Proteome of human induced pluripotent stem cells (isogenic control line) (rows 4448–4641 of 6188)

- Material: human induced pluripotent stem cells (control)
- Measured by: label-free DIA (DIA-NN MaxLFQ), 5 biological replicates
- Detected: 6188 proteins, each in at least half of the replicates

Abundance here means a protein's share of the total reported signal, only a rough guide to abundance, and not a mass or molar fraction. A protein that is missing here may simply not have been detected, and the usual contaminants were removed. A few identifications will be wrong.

| rank | gene | protein name | abundance (ppm) | seen in |
| --- | --- | --- | --- | --- |
| 4448 | CCDC88C | Protein Daple | 22 | 5/5 |
| 4449 | KIAA0319L | Dyslexia-associated protein KIAA0319-like protein | 22 | 5/5 |
| 4450 | GLT8D1 | Glycosyltransferase 8 domain-containing protein 1 | 22 | 5/5 |
| 4451 | ASCC2 | Activating signal cointegrator 1 complex subunit 2 | 22 | 5/5 |
| 4452 | RFX3 | Transcription factor RFX3 | 22 | 5/5 |
| 4453 | HDHD2 | Haloacid dehalogenase-like hydrolase domain-containing protein 2 | 22 | 5/5 |
| 4454 | TMEM237 | Transmembrane protein 237 | 22 | 5/5 |
| 4455 | IL17RD | Interleukin-17 receptor D | 22 | 5/5 |
| 4456 | ZNF552 | Zinc finger protein 552 | 22 | 5/5 |
| 4457 | CUTA | Protein CutA | 22 | 5/5 |
| 4458 | ZNHIT6 | Box C/D snoRNA protein 1 | 22 | 5/5 |
| 4459 | PPM1L | Protein phosphatase 1L | 22 | 4/5 |
| 4460 | CD63 | CD63 antigen | 22 | 5/5 |
| 4461 | NKAP | NF-kappa-B-activating protein | 22 | 5/5 |
| 4462 | DCBLD2 | Discoidin, CUB and LCCL domain-containing protein 2 | 22 | 5/5 |
| 4463 | ARHGAP8 | Rho GTPase-activating protein 8 | 22 | 5/5 |
| 4464 | CHMP6 | Charged multivesicular body protein 6 | 22 | 5/5 |
| 4465 | TCF20 | Transcription factor 20 | 22 | 5/5 |
| 4466 | ARIH1 | E3 ubiquitin-protein ligase ARIH1 | 22 | 5/5 |
| 4467 | SUPT7L | STAGA complex 65 subunit gamma | 22 | 5/5 |
| 4468 | MTNAP1 | Mitochondrial nucleoid-associated protein 1 | 22 | 5/5 |
| 4469 | PDP2 | [Pyruvate dehydrogenase [acetyl-transferring]]-phosphatase 2, mitochondrial | 22 | 5/5 |
| 4470 | ENSA | Alpha-endosulfine | 21 | 5/5 |
| 4471 | COBL | Protein cordon-bleu | 21 | 5/5 |
| 4472 | PPP4R1 | Serine/threonine-protein phosphatase 4 regulatory subunit 1 | 21 | 5/5 |
| 4473 | UBR1 | E3 ubiquitin-protein ligase UBR1 | 21 | 5/5 |
| 4474 | IQSEC2 | IQ motif and SEC7 domain-containing protein 2 | 21 | 5/5 |
| 4475 | MED31 | Mediator of RNA polymerase II transcription subunit 31 | 21 | 5/5 |
| 4476 | NAA20 | N-alpha-acetyltransferase 20 | 21 | 5/5 |
| 4477 | ARFGEF2 | Brefeldin A-inhibited guanine nucleotide-exchange protein 2 | 21 | 4/5 |
| 4478 | MRI1 | Methylthioribose-1-phosphate isomerase | 21 | 5/5 |
| 4479 | MINK1 | Misshapen-like kinase 1 | 21 | 5/5 |
| 4480 | IPO11 | Importin-11 | 21 | 5/5 |
| 4481 | CBR3 | Carbonyl reductase [NADPH] 3 | 21 | 5/5 |
| 4482 | PRKD2 | Serine/threonine-protein kinase D2 | 21 | 5/5 |
| 4483 | GCC1 | GRIP and coiled-coil domain-containing protein 1 | 21 | 5/5 |
| 4484 | PGM2L1 | Glucose 1,6-bisphosphate synthase | 21 | 5/5 |
| 4485 | BPTF | Nucleosome-remodeling factor subunit BPTF | 21 | 5/5 |
| 4486 | CMC1 | COX assembly mitochondrial protein homolog | 21 | 4/5 |
| 4487 | OMA1 | Metalloendopeptidase OMA1, mitochondrial | 21 | 5/5 |
| 4488 | NME6 | Nucleoside diphosphate kinase 6 | 21 | 4/5 |
| 4489 | XPOT | Exportin-T | 21 | 5/5 |
| 4490 | RAB2B | Ras-related protein Rab-2B | 21 | 5/5 |
| 4491 | KLHDC4 | Kelch domain-containing protein 4 | 21 | 5/5 |
| 4492 | MOSPD2 | Motile sperm domain-containing protein 2 | 21 | 5/5 |
| 4493 | ZNF417 | Zinc finger protein 417 | 21 | 5/5 |
| 4494 | PROSER1 | Proline and serine-rich protein 1 | 21 | 5/5 |
| 4495 | PIGQ | Phosphatidylinositol N-acetylglucosaminyltransferase subunit Q | 21 | 5/5 |
| 4496 | MARVELD2 | MARVEL domain-containing protein 2 | 21 | 5/5 |
| 4497 | LYPLAL1 | Lysophospholipase-like protein 1 | 21 | 5/5 |
| 4498 | DZIP3 | E3 ubiquitin-protein ligase DZIP3 | 21 | 5/5 |
| 4499 | KLC4 | Kinesin light chain 4 | 21 | 5/5 |
| 4500 | MKRN2 | E3 ubiquitin-protein ligase makorin-2 | 21 | 5/5 |
| 4501 | ZC3H3 | Zinc finger CCCH domain-containing protein 3 | 21 | 5/5 |
| 4502 | SEPTIN3 | Neuronal-specific septin-3 | 21 | 5/5 |
| 4503 | GTPBP3 | 5-taurinomethyluridine-[tRNA] synthase subunit GTPB3, mitochondrial | 21 | 5/5 |
| 4504 | ATRX | Transcriptional regulator ATRX | 21 | 5/5 |
| 4505 | FIS1 | Mitochondrial fission 1 protein | 21 | 5/5 |
| 4506 | HERC4 | Probable E3 ubiquitin-protein ligase HERC4 | 21 | 5/5 |
| 4507 | RPAP1 | RNA polymerase II-associated protein 1 | 21 | 5/5 |
| 4508 | CNOT2 | CCR4-NOT transcription complex subunit 2 | 21 | 5/5 |
| 4509 | PSMG2 | Proteasome assembly chaperone 2 | 21 | 5/5 |
| 4510 | NUMBL | Numb-like protein | 21 | 5/5 |
| 4511 | ALG12 | Dol-P-Man:Man(7)GlcNAc(2)-PP-Dol alpha-1,6-mannosyltransferase | 21 | 3/5 |
| 4512 | SLC17A5 | Sialin | 21 | 3/5 |
| 4513 | INPP5K | Inositol polyphosphate 5-phosphatase K | 21 | 5/5 |
| 4514 | TAF1C | TATA box-binding protein-associated factor RNA polymerase I subunit C | 21 | 5/5 |
| 4515 | MAPK7 | Mitogen-activated protein kinase 7 | 21 | 5/5 |
| 4516 | PIK3C3 | Phosphatidylinositol 3-kinase catalytic subunit type 3 | 21 | 5/5 |
| 4517 | MYORG | Myogenesis-regulating glycosidase | 21 | 5/5 |
| 4518 | TRIM56 | E3 ubiquitin-protein ligase TRIM56 | 21 | 5/5 |
| 4519 | CDC42EP4 | Cdc42 effector protein 4 | 21 | 5/5 |
| 4520 | LIAS | Lipoyl synthase, mitochondrial | 21 | 5/5 |
| 4521 | PRMT3 | Protein arginine N-methyltransferase 3 | 21 | 5/5 |
| 4522 | CNN1 | Calponin-1 | 21 | 5/5 |
| 4523 | DGCR8 | Microprocessor complex subunit DGCR8 | 21 | 5/5 |
| 4524 | CTH | Cystathionine gamma-lyase | 21 | 5/5 |
| 4525 | MAP7D1 | MAP7 domain-containing protein 1 | 21 | 5/5 |
| 4526 | DHX38 | Pre-mRNA-splicing factor ATP-dependent RNA helicase PRP16 | 21 | 5/5 |
| 4527 | DAPK3 | Death-associated protein kinase 3 | 21 | 5/5 |
| 4528 | DNAJB2 | DnaJ homolog subfamily B member 2 | 21 | 4/5 |
| 4529 | RMDN3 | Regulator of microtubule dynamics protein 3 | 21 | 5/5 |
| 4530 | RBM15B | Putative RNA-binding protein 15B | 21 | 4/5 |
| 4531 | PPIC | Peptidyl-prolyl cis-trans isomerase C | 21 | 5/5 |
| 4532 | OSTC | Oligosaccharyltransferase complex subunit OSTC | 21 | 5/5 |
| 4533 | YY1 | Transcriptional repressor protein YY1 | 21 | 5/5 |
| 4534 | PEX10 | Peroxisome biogenesis factor 10 | 21 | 5/5 |
| 4535 | LRWD1 | Leucine-rich repeat and WD repeat-containing protein 1 | 21 | 5/5 |
| 4536 | CUTC | Copper homeostasis protein cutC homolog | 21 | 5/5 |
| 4537 | UBE2E3/UBE2E2 | Ubiquitin-conjugating enzyme E2 E3 | 21 | 5/5 |
| 4538 | NAA25 | N-alpha-acetyltransferase 25, NatB auxiliary subunit | 21 | 5/5 |
| 4539 | WASL | Actin nucleation-promoting factor WASL | 21 | 5/5 |
| 4540 | BRMS1L | Breast cancer metastasis-suppressor 1-like protein | 21 | 5/5 |
| 4541 | EIF2AK3 | Eukaryotic translation initiation factor 2-alpha kinase 3 | 21 | 5/5 |
| 4542 | DMD | Dystrophin | 21 | 5/5 |
| 4543 | SYT1 | Synaptotagmin-1 | 21 | 5/5 |
| 4544 | SPIRE1 | Protein spire homolog 1 | 21 | 5/5 |
| 4545 | BEND3 | BEN domain-containing protein 3 | 21 | 5/5 |
| 4546 | DFFB | DNA fragmentation factor subunit beta | 21 | 5/5 |
| 4547 | PARP14 | Protein mono-ADP-ribosyltransferase PARP14 | 21 | 5/5 |
| 4548 | WRAP53 | Telomerase Cajal body protein 1 | 20 | 5/5 |
| 4549 | METTL1 | tRNA (guanine-N(7)-)-methyltransferase | 20 | 5/5 |
| 4550 | PDK2 | [Pyruvate dehydrogenase (acetyl-transferring)] kinase isozyme 2, mitochondrial | 20 | 5/5 |
| 4551 | DNAJC9 | DnaJ homolog subfamily C member 9 | 20 | 4/5 |
| 4552 | WDR7 | WD repeat-containing protein 7 | 20 | 5/5 |
| 4553 | DDB2 | DNA damage-binding protein 2 | 20 | 4/5 |
| 4554 | EIPR1 | EARP and GARP complex-interacting protein 1 | 20 | 5/5 |
| 4555 | GGA1 | ADP-ribosylation factor-binding protein GGA1 | 20 | 5/5 |
| 4556 | AP5Z1 | AP-5 complex subunit zeta-1 | 20 | 5/5 |
| 4557 | IGFBP4 | Insulin-like growth factor-binding protein 4 | 20 | 5/5 |
| 4558 | PAPSS2 | Bifunctional 3'-phosphoadenosine 5'-phosphosulfate synthase 2 | 20 | 5/5 |
| 4559 | APTX | Aprataxin | 20 | 5/5 |
| 4560 | SPPL2B | Signal peptide peptidase-like 2B | 20 | 5/5 |
| 4561 | FUT8 | Alpha-(1,6)-fucosyltransferase | 20 | 5/5 |
| 4562 | NAPRT | Nicotinate phosphoribosyltransferase | 20 | 4/5 |
| 4563 | FAM177A1 | Protein FAM177A1 | 20 | 4/5 |
| 4564 | ACBD6 | Acyl-CoA-binding domain-containing protein 6 | 20 | 5/5 |
| 4565 | ZNF24 | Zinc finger protein 24 | 20 | 5/5 |
| 4566 | VWA1 | von Willebrand factor A domain-containing protein 1 | 20 | 5/5 |
| 4567 | SNX15 | Sorting nexin-15 | 20 | 5/5 |
| 4568 | ANKS1A | Ankyrin repeat and SAM domain-containing protein 1A | 20 | 5/5 |
| 4569 | HYCC1 | Hyccin | 20 | 5/5 |
| 4570 | SFXN4 | Sideroflexin-4 | 20 | 5/5 |
| 4571 | SNUPN | Snurportin-1 | 20 | 5/5 |
| 4572 | CUL4A | Cullin-4A | 20 | 5/5 |
| 4573 | MAPKAPK3 | MAP kinase-activated protein kinase 3 | 20 | 5/5 |
| 4574 | ZNF3 | Zinc finger protein 3 | 20 | 5/5 |
| 4575 | SHPRH | E3 ubiquitin-protein ligase SHPRH | 20 | 5/5 |
| 4576 | TMEM259 | Membralin | 20 | 5/5 |
| 4577 | PBK | Lymphokine-activated killer T-cell-originated protein kinase | 20 | 5/5 |
| 4578 | KANSL2 | KAT8 regulatory NSL complex subunit 2 | 20 | 5/5 |
| 4579 | HOOK1 | Protein Hook homolog 1 | 20 | 5/5 |
| 4580 | SDC4 | Syndecan-4 | 20 | 5/5 |
| 4581 | VIPAS39 | Spermatogenesis-defective protein 39 homolog | 20 | 5/5 |
| 4582 | CADM1 | Cell adhesion molecule 1 | 20 | 5/5 |
| 4583 | UFM1 | Ubiquitin-fold modifier 1 | 20 | 5/5 |
| 4584 | THEM6 | Protein THEM6 | 20 | 5/5 |
| 4585 | MCC | Colorectal mutant cancer protein | 20 | 5/5 |
| 4586 | PALD1 | Paladin | 20 | 5/5 |
| 4587 | TENM3 | Teneurin-3 | 20 | 5/5 |
| 4588 | CYFIP2 | Cytoplasmic FMR1-interacting protein 2 | 20 | 5/5 |
| 4589 | EPN2 | Epsin-2 | 20 | 5/5 |
| 4590 | WBP4 | WW domain-binding protein 4 | 20 | 5/5 |
| 4591 | ZNF106 | Zinc finger protein 106 | 20 | 5/5 |
| 4592 | ZNF593 | Zinc finger protein 593 | 20 | 5/5 |
| 4593 | B3GALNT2 | UDP-GalNAc:beta-1,3-N-acetylgalactosaminyltransferase 2 | 20 | 4/5 |
| 4594 | SETX | Probable helicase senataxin | 20 | 5/5 |
| 4595 | ANAPC5 | Anaphase-promoting complex subunit 5 | 20 | 5/5 |
| 4596 | BCL9L | B-cell CLL/lymphoma 9-like protein | 20 | 5/5 |
| 4597 | PEX1 | Peroxisomal ATPase PEX1 | 20 | 5/5 |
| 4598 | ARMC8 | Armadillo repeat-containing protein 8 | 20 | 5/5 |
| 4599 | PSRC1 | Proline/serine-rich coiled-coil protein 1 | 20 | 5/5 |
| 4600 | ZC2HC1A | Zinc finger C2HC domain-containing protein 1A | 20 | 5/5 |
| 4601 | MON1B | Vacuolar fusion protein MON1 homolog B | 20 | 3/5 |
| 4602 | VPS26B | Vacuolar protein sorting-associated protein 26B | 20 | 5/5 |
| 4603 | POGLUT3 | Protein O-glucosyltransferase 3 | 20 | 5/5 |
| 4604 | TMEM131L | Transmembrane protein 131-like | 20 | 5/5 |
| 4605 | METTL15 | 12S rRNA N(4)-cytidine methyltransferase METTL15 | 20 | 5/5 |
| 4606 | FGFBP3 | Fibroblast growth factor-binding protein 3 | 20 | 5/5 |
| 4607 | DMAP1 | DNA methyltransferase 1-associated protein 1 | 20 | 5/5 |
| 4608 | SELENOT | Thioredoxin reductase-like selenoprotein T | 20 | 4/5 |
| 4609 | CELSR2 | Cadherin EGF LAG seven-pass G-type receptor 2 | 20 | 5/5 |
| 4610 | KRI1 | Protein KRI1 homolog | 20 | 5/5 |
| 4611 | PITPNA | Phosphatidylinositol transfer protein alpha isoform | 20 | 5/5 |
| 4612 | CDK2AP2 | Cyclin-dependent kinase 2-associated protein 2 | 20 | 4/5 |
| 4613 | BAG4 | BAG family molecular chaperone regulator 4 | 20 | 5/5 |
| 4614 | HSPG2 | Basement membrane-specific heparan sulfate proteoglycan core protein | 20 | 5/5 |
| 4615 | PIKFYVE | 1-phosphatidylinositol 3-phosphate 5-kinase | 20 | 5/5 |
| 4616 | DPYSL4 | Dihydropyrimidinase-related protein 4 | 20 | 5/5 |
| 4617 | CCDC97 | Coiled-coil domain-containing protein 97 | 20 | 5/5 |
| 4618 | SRA1 | Steroid receptor RNA activator 1 | 20 | 5/5 |
| 4619 | ZBTB1 | Zinc finger and BTB domain-containing protein 1 | 20 | 5/5 |
| 4620 | SNX19 | Sorting nexin-19 | 20 | 5/5 |
| 4621 | ENTPD6 | Ectonucleoside triphosphate diphosphohydrolase 6 | 20 | 5/5 |
| 4622 | SERPING1 | Plasma protease C1 inhibitor | 20 | 5/5 |
| 4623 | PRPSAP1 | Phosphoribosyl pyrophosphate synthase-associated protein 1 | 20 | 5/5 |
| 4624 | NPAT | Protein NPAT | 20 | 5/5 |
| 4625 | POLR3F | DNA-directed RNA polymerase III subunit RPC6 | 20 | 4/5 |
| 4626 | TTC19 | Tetratricopeptide repeat protein 19, mitochondrial | 20 | 5/5 |
| 4627 | DPYSL5 | Dihydropyrimidinase-related protein 5 | 20 | 5/5 |
| 4628 | FAM20C | Extracellular serine/threonine protein kinase FAM20C | 20 | 3/5 |
| 4629 | RAF1 | RAF proto-oncogene serine/threonine-protein kinase | 20 | 5/5 |
| 4630 | VPS41 | Vacuolar protein sorting-associated protein 41 homolog | 20 | 5/5 |
| 4631 | TBC1D5 | TBC1 domain family member 5 | 20 | 5/5 |
| 4632 | IP6K1 | Inositol hexakisphosphate kinase 1 | 19 | 5/5 |
| 4633 | DSCC1 | Sister chromatid cohesion protein DCC1 | 19 | 5/5 |
| 4634 | OFD1 | Centriole and centriolar satellite protein OFD1 | 19 | 5/5 |
| 4635 | PPP2R5C | Serine/threonine-protein phosphatase 2A 56 kDa regulatory subunit gamma isoform | 19 | 5/5 |
| 4636 | CAB39 | Calcium-binding protein 39 | 19 | 5/5 |
| 4637 | PLA2G3 | Group 3 secretory phospholipase A2 | 19 | 5/5 |
| 4638 | ZNF146 | Zinc finger protein OZF | 19 | 5/5 |
| 4639 | CFDP1 | Craniofacial development protein 1 | 19 | 5/5 |
| 4640 | POLR3C | DNA-directed RNA polymerase III subunit RPC3 | 19 | 4/5 |
| 4641 | FOXD2/FOXD1 | Forkhead box protein D2 | 19 | 5/5 |